APZ42_020212, ATP-binding cassette sub-family E member 1, Daphnia magna

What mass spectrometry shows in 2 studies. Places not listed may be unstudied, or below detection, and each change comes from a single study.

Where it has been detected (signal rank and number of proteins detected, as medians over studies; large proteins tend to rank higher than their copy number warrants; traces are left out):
whole organism: #530 of 2300 (1 study)
whole body: #890 of 4400 (1 study)
gut: #1100 of 5000 (1 study)